RBM45, RNA-binding protein 45, Homo sapiens

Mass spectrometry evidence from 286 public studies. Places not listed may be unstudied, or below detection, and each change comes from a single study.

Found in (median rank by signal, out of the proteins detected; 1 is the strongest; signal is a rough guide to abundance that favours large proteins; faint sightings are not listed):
cardiac organoids: #1800 of 6600 (1 study)
lymphoma cell lines: #2200 of 9100 (1 study)
DAOY cells: #2100 of 7000 (1 study)
patient-derived tumoroids: #2100 of 6600 (1 study)
Merkel cell carcinoma xenograft tumor (Homo sapiens with Mus musculus): #2700 of 11000 (1 study)
iPSC-derived neural cells: #2400 of 8300 (1 study)
N/TERT-1 keratinocytes: #2300 of 6900 (1 study)
HBLAK cells: #1400 of 2400 (1 study)
CD4+ T cells: #2600 of 7700 (1 study)
VM-Cub-1 cells: #1500 of 2400 (1 study)
colon goblet cells: #2500 of 6800 (1 study)
Caco-2 cells: #2700 of 7100 (2 studies, 2200 to 3200)
NCI-H2030 cells: #2500 of 6200 (1 study)
VL-17A cells: #2500 of 6100 (1 study)
JeKo-1 cells: #2500 of 5500 (1 study)
MD55A3 cells: #2900 of 7700 (1 study)
NCI-H929 cells: #3200 of 8500 (1 study)
Huh7 cells (Homo sapiens with Severe acute respiratory syndrome coronavirus 2): #3000 of 7600 (1 study)
Calu-3 cells: #3000 of 7400 (1 study)
293T cells (Homo sapiens with Severe acute respiratory syndrome coronavirus 2): #3000 of 7600 (1 study)
MM.1S cells: #2900 of 7000 (3 studies, 2200 to 3800)
293T cells: #3100 of 7600 (1 study)
BT-20 cells: #3200 of 8100 (1 study)
OV231 cells: #3000 of 7200 (1 study)
RC-K8 cells: #3100 of 7800 (1 study)
MDA-MB-231 cells: #3500 of 9400 (3 studies, 3400 to 6000)
proximal tubular epithelial cells: #2900 of 6400 (1 study)
TIG-3 cells: #3000 of 6700 (1 study)
LNCaP AI cells: #3000 of 6700 (1 study)
Caco-2 cells (Homo sapiens with Severe acute respiratory syndrome coronavirus 2): #3200 of 7400 (1 study)
A2780 cells: #3100 of 7300 (1 study)
NCI-H660 cells: #3600 of 9500 (1 study)
OVCAR-8 cells: #2900 of 6000 (1 study)
embryonic stem cells: #3300 of 8000 (4 studies, 3100 to 4500)
A549-ACE2 cells: #3000 of 6300 (1 study)
SNU-C5 cells: #3400 of 8000 (1 study)
TEX cells: #3100 of 6800 (1 study)
SNU-C5 cells (Homo sapiens with Escherichia coli): #3700 of 9100 (1 study)
Mast97 cells: #3600 of 8700 (1 study)
THP-1 cells: #3000 of 6000 (2 studies, 1800 to 4200)
induced neurons: #3400 of 7600 (3 studies, 2800 to 5000)
T-REx-293 cells: #3700 of 8900 (1 study)
A549-ACE2 cells (Homo sapiens with Severe acute respiratory syndrome coronavirus 2): #3100 of 6300 (1 study)
iPSC-derived cardiomyocytes: #4200 of 11000 (1 study)
A549 cells (Homo sapiens with Human adenovirus C serotype 5): #3000 of 5600 (1 study)
K029A cells: #3200 of 6600 (1 study)
MAST109 cells: #3700 of 8700 (1 study)
Huh7 cells (Homo sapiens with SARS coronavirus): #3200 of 6500 (1 study)
A431 cells: #3600 of 8000 (2 studies, 2300 to 4900)
cancer cell lines: #3400 of 7300 (1 study)
PEO1 cells: #3200 of 6300 (1 study)
SK-MEL-2 cells: #3300 of 6600 (1 study)
A-498 cells: #3500 of 7400 (1 study)
KYSE-270 cells: #3700 of 8300 (1 study)
SK-MEL-28 cells: #4300 of 11000 (1 study)
PC-3 cells: #3800 of 8300 (2 studies, 2800 to 4800)
Ewing sarcoma cells: #3600 of 7300 (1 study)
cerebral organoids: #3300 of 6300 (2 studies, 2000 to 4600)
JJN-3 cells: #3800 of 8400 (1 study)
NCI-H1568 cells: #3500 of 7200 (1 study)
Flp-In 293 cells: #3700 of 7700 (1 study)
neural progenitor cells: #3400 of 6700 (2 studies, 2900 to 4000)
VCaP cells: #3600 of 7100 (1 study)
Flp-In T-REx 293 cells: #3900 of 8300 (1 study)
U937 cells: #3500 of 6800 (2 studies, 3300 to 3700)
OCI-Ly1 cells: #3800 of 7900 (1 study)
A549 cells (Homo sapiens with Influenza A virus): #4000 of 8800 (2 studies, 2900 to 5100)
MIA PaCa-2 cells: #3600 of 6800 (5 studies, 1500 to 4600)
NALM-6 cells: #3900 of 8100 (1 study)
RKO cells: #3500 of 6600 (4 studies, 3200 to 4500)
KCNR cells: #4000 of 8700 (1 study)
U1 cells (Homo sapiens with Human immunodeficiency virus 1): #3500 of 6400 (1 study)
D283 Med cells: #4300 of 9600 (1 study)
mesenchymal stem cells: #3800 of 7500 (1 study)
Hs 578T cells: #3400 of 5800 (1 study)
A549 cells (Homo sapiens with Simian adenovirus Y25 with Severe acute respiratory syndrome coronavirus 2): #3500 of 6400 (1 study)
CD34+ hematopoietic stem/progenitor cells: #3700 of 7000 (1 study)
induced pluripotent stem cells: #4000 of 8000 (7 studies, 2500 to 5900)
neurons: #3400 of 5800 (1 study)
HT-1080 cells: #4100 of 8500 (2 studies, 4000 to 4300)
mobilized peripheral blood CD34+ cells: #4100 of 8300 (1 study)
pancreatic neuroendocrine neoplasm: #3700 of 7000 (1 study)
T-ALL cells: #3900 of 7500 (1 study)
HAP1 cells: #3800 of 7100 (7 studies, 2500 to 4900)
ARPE-19 cells: #4100 of 8300 (1 study)
valve interstitial cells: #3900 of 7600 (1 study)
medulloblastoma: #4000 of 7700 (2 studies, 3600 to 4400)
SH-SY5Y cells: #4200 of 8700 (7 studies, 3100 to 5700)
Kasumi-1 cells: #3000 of 4500 (1 study)
dermal fibroblasts: #3500 of 5900 (1 study)
Ramos cells: #3700 of 6600 (1 study)
SK-MEL-147 cells: #4100 of 8000 (1 study)
MOLT-4 cells: #3400 of 5600 (2 studies, 3000 to 3900)
1BR3-hTERT cells: #3900 of 7400 (1 study)
LNCaP cells: #4000 of 7600 (2 studies, 3900 to 4200)
iPSC-derived astrocytes (Homo sapiens with JC polyomavirus): #4000 of 7600 (1 study)
1321N1 cells: #4800 of 11000 (1 study)
Ishikawa cells: #3800 of 6800 (1 study)
iPSC-derived cardioids: #3100 of 4600 (1 study)
HEK293T cells: #4100 of 7600 (13 studies, middle half 3600 to 4900)
SNU-423 cells: #3800 of 6600 (1 study)
iPSC-derived endothelial cells: #3800 of 6700 (1 study)
K562 cells: #4000 of 7200 (10 studies, middle half 3300 to 4200)
memory T cells: #3500 of 5500 (1 study)
Jurkat cells: #4200 of 8100 (4 studies, 4000 to 5700)
AML cells: #3700 of 6200 (2 studies, 3600 to 3800)
double-positive cells: #3600 of 5800 (1 study)
SUM159PT cells: #4000 of 7200 (1 study)
fibroblasts (Homo sapiens with Human betaherpesvirus 5): #3900 of 6900 (1 study)
SU.86.86 cells: #4200 of 7900 (1 study)
KBM-7 cells: #4100 of 7500 (1 study)
HMC3 cells: #4300 of 8100 (2 studies, 4100 to 4500)
Calu-3 cells (Homo sapiens with Severe acute respiratory syndrome coronavirus 2): #4100 of 7400 (2 studies, 3300 to 5000)
Huh7 cells (Homo sapiens with MERS coronavirus): #4000 of 6900 (1 study)
colorectal tumor: #4800 of 10000 (1 study)
leukemic stem/progenitor cells: #4300 of 7800 (1 study)
HCT116 cells: #4300 of 8100 (8 studies, middle half 3900 to 4900)
PANC-1 cells: #4300 of 7800 (3 studies, 4200 to 4600)
A549 cells: #4100 of 7200 (14 studies, middle half 3700 to 4900)
WM239A cells: #4100 of 7200 (1 study)
medulloblastoma tumor: #4400 of 8300 (1 study)
A375 cells: #4400 of 8000 (4 studies, 4100 to 5400)
RPMI-8226 cells: #3800 of 6200 (2 studies, 2500 to 5200)
OPM-2 cells: #4400 of 8100 (1 study)
HMy2.C1R cells: #4300 of 7700 (1 study)
MCF-7 cells: #4200 of 7400 (13 studies, middle half 3700 to 4400)
lung: #4800 of 9800 (2 studies, 3500 to 6200)
BLM cells: #4300 of 7700 (1 study)
A549-hACE2 cells (Homo sapiens with Severe acute respiratory syndrome coronavirus 2): #4000 of 6700 (1 study)
GP2d cells: #3900 of 6200 (1 study)
Ewing sarcoma xenograft tumors (Homo sapiens with Mus musculus): #3700 of 5600 (1 study)
LS180 cells: #5200 of 11000 (1 study)
tumor pericytes: #3700 of 5600 (1 study)
SK-N-BE(2) cells: #3800 of 6000 (1 study)
COR-L24 cells: #4600 of 8500 (1 study)
HT-29 cells: #4600 of 8600 (2 studies, 3500 to 5800)
GAMG cells: #4200 of 7000 (2 studies, 3600 to 4700)
A549-hACE2 cells: #4100 of 6700 (1 study)
hTERT RPE-1 cells: #4400 of 7800 (2 studies, 3400 to 5400)
Hep3B2.1-7 cells: #4100 of 6600 (1 study)
renal proximal tubular epithelial cells: #4400 of 7500 (1 study)
pancreatic cancer cells: #4200 of 7000 (2 studies, 3500 to 4900)
HFFF-TERT fibroblasts (Homo sapiens with human cytomegalovirus): #3800 of 5800 (1 study)
kidney tubular epithelial cells: #4900 of 9200 (1 study)
cervical squamous cell carcinoma cells: #4000 of 6300 (1 study)
colon organoids: #4400 of 7500 (1 study)
iPSC-derived neurons: #4600 of 8200 (2 studies, 4300 to 4900)
NCI-H292 cells: #3900 of 6000 (1 study)
SEM cells: #4600 of 8100 (1 study)
iPSC-derived cardiac cells: #4200 of 6800 (1 study)
prostate cancer cells: #4700 of 8400 (2 studies, 4600 to 4800)
U2OS cells: #4500 of 7800 (4 studies, 4200 to 6100)
LP-1 cells: #4700 of 8100 (1 study)
renal proximal tubular epithelial cells (Homo sapiens with BK polyomavirus): #4500 of 7500 (1 study)
22Rv1 cells: #4200 of 6600 (2 studies, 3600 to 4900)
Huh7 cells: #4800 of 8700 (4 studies, 3100 to 6000)
urothelial cells: #4500 of 7500 (1 study)
MFM223 and MDA-MB-231 cells: #4300 of 6900 (1 study)
tumor: #4100 of 6200 (1 study)
MDA-MB-468 cells: #5400 of 11000 (1 study)
urothelial cells (Homo sapiens with BK polyomavirus): #4500 of 7500 (1 study)
BT-474 cells: #4500 of 7300 (2 studies, 2800 to 6100)
iPSC-derived macrophages: #5000 of 9100 (1 study)
MelJuSo cells: #4300 of 6700 (1 study)
OV81.2 cells: #4500 of 7200 (1 study)
HEK293 cells: #4500 of 7200 (16 studies, middle half 3900 to 4900)
LPS141 cells: #4800 of 8200 (1 study)
T47D cells: #4400 of 6900 (1 study)
TT cells: #4800 of 8100 (1 study)
HUVEC: #4300 of 6500 (3 studies, 3900 to 5600)
HepG2 cells: #4700 of 7700 (11 studies, middle half 3600 to 5100)
HFFF2 cells (Homo sapiens with Human betaherpesvirus 5): #4400 of 6800 (1 study)
HL-60 cells: #4100 of 5900 (1 study)
SW1463 cells: #5000 of 8600 (1 study)
white matter: #4500 of 6900 (1 study)
CD8+ CAR-T cells: #4300 of 6400 (1 study)
SW620 cells: #4600 of 7300 (2 studies, 4600 to 4700)
fibroblasts: #4600 of 7200 (2 studies, 4600 to 4700)
SW480 cells: #5000 of 8200 (4 studies, 3400 to 5500)
OVCAR-3 cells: #5100 of 8700 (2 studies, 3600 to 6600)
iPSC-derived retinal pigment epithelium: #4800 of 7600 (1 study)
HaCaT cells (Homo sapiens with Human alphaherpesvirus 1): #4500 of 6600 (1 study)
LM2 cells: #4800 of 7400 (1 study)
HFFF-TERT fibroblasts (Homo sapiens with Human betaherpesvirus 5): #4900 of 7800 (1 study)
melanoma cells: #4800 of 7400 (1 study)
BT-549 cells: #4800 of 7000 (1 study)
HaCaT cells: #5200 of 8400 (3 studies, 4500 to 5800)
breast tumor: #4700 of 6700 (1 study)
foreskin fibroblasts: #5400 of 9000 (1 study)
KM12C cells: #4700 of 6800 (1 study)
iPSC-derived neuronal cells: #5000 of 7600 (1 study)
MCF10A cells: #4900 of 7200 (3 studies, 4300 to 6400)
glioblastoma cells: #4900 of 7200 (1 study)
LS1034 cells: #5100 of 7900 (1 study)
articular chondrocytes: #5000 of 7200 (1 study)
U-87 MG cells: #5200 of 7900 (2 studies, 4900 to 5500)
MCF7 and T47D cells: #5100 of 7400 (1 study)
embryoid bodies: #5000 of 7200 (1 study)
cultured cancer cells: #5500 of 8300 (1 study)
HEK293 Flp-In cells: #5500 of 8400 (1 study)
aortic endothelial cells: #5600 of 8600 (1 study)
NCI-H1975 cells: #5400 of 7900 (1 study)
brain endothelial cells: #5700 of 8500 (1 study)
lentoid bodies: #5800 of 8700 (1 study)
kidney endothelial cells: #5800 of 8500 (1 study)
endothelial colony forming cells: #5800 of 8300 (1 study)
lung endothelial cells: #5900 of 8500 (1 study)
DLD-1 cells: #6200 of 9300 (2 studies, 6000 to 6300)

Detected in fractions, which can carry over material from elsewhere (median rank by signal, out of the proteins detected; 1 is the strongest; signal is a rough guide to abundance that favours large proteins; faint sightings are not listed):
RPE1 cells, chromatin: #980 of 4600 (1 study)
foreskin fibroblasts, cytoplasm: #1300 of 5900 (1 study)

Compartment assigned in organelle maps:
nucleus: NCI-H1975 cells, NCI-H2009 cells, NCI-H727 cells, Flp-In 293 cells, HEK293 cells, iNeurons
nucleus, including nucleolus: HCC827 cells, MCF7 cells, NCI-H322 cells, U251 cells

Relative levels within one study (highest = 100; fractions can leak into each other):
bone cancer cell lines 100, esophagus cancer cell lines 85, endometrium cancer cell lines 83, upper aerodigestive tract cancer cell lines 75, down to thyroid cancer cells 43
NCI-H2030 cells 100, SK-MEL-147 cells 82, SK-MEL-2 cells 79, BLM cells 71, down to NCI-H1975 cells 38
fractions of neural stem cells: nucleus 100, cytosol 24, whole 23

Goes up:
human CHLA-25 Ewing sarcoma cells with doxycycline-inducible EWSR1-ERG shRNA; doxycycline-induced EWSR1-ERG knockdown vs untreated: 7.1× (n=3)
human Ff-I01 iPSCs differentiated into hepatocyte-like cells in 2D culture; day 7 of differentiation vs day 0 iPSCs: 2× (n=3)
human Ff-I01 iPSCs differentiated into hepatocyte-like cells in 2D culture; day 9 of differentiation vs day 0 iPSCs: 1.5× (n=3)
human MCF-7 breast cancer cells FACS-sorted from 3D spheroids; co-culture with neural progenitor cells vs spheroids alone: 1.4× (n=4)

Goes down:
human A375 melanoma cells; gemcitabine (20 nM, 24 h) vs untreated: 1.7× (n=3)
chromatin fraction of human BLaER1 cells; 6 h after induction vs uninduced, both DMSO vehicle: quantified only in 0 h DMSO (n=3)
human cerebral organoids derived from stem cells; day 120 vs day 0 of differentiation: 1.3× (n=4)
differentiated epithelial cells of human colon organoids grown in vitro vs stem cells of human colon organoids grown in vitro; differentiated cells vs stem cells: 1.6× (n=3)
human EW-3 Ewing sarcoma cells with doxycycline-inducible EWSR1-ERG shRNA; doxycycline-induced EWSR1-ERG knockdown vs untreated: 1.5× (n=3)
human HEK293 wild-type cells; hypoxia (1% O2, 1 week) vs normoxia (21% O2): 1.6× (n=3)
human iPSC-derived endothelial cells vs human induced pluripotent stem cells; iPSC-derived endothelial cells (day 21) vs undifferentiated iPSCs: 2.3× (n=3)
human KOLF2.1J iPSCs differentiated into neurons in culture; day 10 of neuronal differentiation vs undifferentiated iPSCs: 1.7× (n=5)
human KOLF2.1J iPSCs differentiated into neurons in culture; day 14 of neuronal differentiation vs undifferentiated iPSCs: 1.8× (n=5)
human KOLF2.1J iPSCs differentiated into neurons in culture; day 21 of neuronal differentiation vs undifferentiated iPSCs: 1.9× (n=5)
human KOLF2.1J iPSCs differentiated into neurons in culture; day 28 of neuronal differentiation vs undifferentiated iPSCs: 2.6× (n=5)
human Ff-I01 iPSCs differentiated into hepatocyte-like cells in 2D culture; day 21 of differentiation vs day 0 iPSCs: 1.4× (n=3)
human K562 cells with SNORD91A gene inactivated; PMA vs untreated, in SNORD91A-inactivated cells: 1.7× (n=4)
NP-40-soluble proteins of human K562 cells; heat shock (0 h recovery) vs mock shock: 1.5× (n=3)
NP-40-soluble proteins of human K562 cells; heat shock (1 h recovery) vs mock shock: 1.4× (n=3)
NP-40-soluble proteins of human K562 cells; heat shock (2 h recovery) vs mock shock: 1.4× (n=3)
human MDA-MB-231 breast cancer cells; palbociclib (7 days) vs DMSO, in serum-containing medium: 1.4× (n=2)
human OVCAR3 ovarian cancer cells; wheldone (1 µM, 24 h) vs DMSO: 1.6× (n=3)
pancreatic cells differentiated in vitro from human embryonic stem cell line HUES8; day 59 duct-like organoids vs day 13 pancreatic progenitors: 1.5× (n=3)
human SEM B-cell acute lymphoblastic leukemia cells carrying an auxin-inducible degron on CTCF; CTCF degradation by IAA (48 h) vs untreated: 1.5× (n=3)
XRNAX interphase extracts from KSHV-infected human TREx-BCBL1-RTA cells; lytic reactivation vs latent, both UV-crosslinked: quantified only in latent UV (n=2)
human U251 glioblastoma cells under continuous temozolomide treatment; temozolomide for 6 days vs untreated: 1.5× (n=5)

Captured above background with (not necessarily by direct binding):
anti-CK1α immunoprecipitates from human cultured cells; wild-type (0 h) CK1α pull-down vs CK1α knockout: 6× (n=4)
anti-CK1α immunoprecipitates from human cultured cells; wild-type (2 h) CK1α pull-down vs CK1α knockout: 6.3× (n=4)
engineered vascular tissues (fibrin-based 3D hydrogels) from primary human aortic smooth muscle cells, deglycosylated; guanidine-extracted ECM-enriched fraction vs tissue lysis buffer soluble fraction: 6.3× (n=7)
lncRNA RAP-MS pull-downs from human foreskin fibroblasts lytically infected with HCMV Toledo; RNA1.2 sense probe vs antisense probe: quantified only in RNA1.2 sense (n=2)
biotinylated RNA oligonucleotide pull-downs from nuclear extract of human HEK293 cells; PTBP1 decoy oligonucleotide pull-down vs scrambled oligonucleotide pull-down: 6.1× (n=3)
APEX proximity-labelling streptavidin pull-downs from human HEK293 cells expressing mu-opioid receptor; EYA4-APEX vs cytosolic APEX: 5.9× (n=3)
anti-HA pull-downs from FBXO31-knockout human HEK293T cells expressing HA-FBXO31(ΔF-box, D334N) vs FBXO31-knockout human HEK293T cells without HA-tagged bait, anti-HA pull-downs; HA-FBXO31(ΔF-box, D334N) pull-down vs no-bait control, untreated cells: quantified only in D334N IP (n=3)
anti-HA pull-downs from human Huh7.5 hepatoma cells; HA-tagged IGF2BP2 pull-down vs empty-vector control pull-down, mock-infected: quantified only in IGF2BP2 mock (n=5)
RIME pull-downs from human MCF-7 cells; TRIM24 pull-down vs IgG: quantified only in MCF-7 TRIM24 (n=4)
RIME pull-downs from human MCF7 cells; anti-ER pull-down vs rabbit IgG, both DMSO-treated: quantified only in ER DMSO (n=4)
immunoprecipitates from oocyte-like cells differentiated from human H9 embryonic stem cells with BMP4 and BOLL overexpression; anti-BOLL pull-down vs IgG control pull-down: 5.4× (n=2)

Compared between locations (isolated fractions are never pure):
Homo sapiens CD4+ T cells; nucleus vs cytosol, resting cells: 7.5× higher (n=3)
Homo sapiens cultured cells; nucleus vs cytoplasm in mock-infected cells: quantified only in mock nucleus (n=4)
Homo sapiens; foreskin fibroblasts vs H9 embryonic stem cells: 1.4× lower (n=3)
Homo sapiens HEK293F cells; nuclear fraction vs cytoplasmic fraction: quantified only in nucleus input (n=4)
Homo sapiens; HUVECs vs iPSCs: 2.8× lower (n=3)
human neural stem cells; nucleus vs whole cell input: 4.3× higher (n=4)
human neural stem cells; nucleus vs cytosol: 4.2× higher (n=4)

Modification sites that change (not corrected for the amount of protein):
S464 phosphorylation (Q8IUH3): human cardiac myocytes (HCM) in culture; 10% serum (10 min) vs untreated: 13× lower (n=4)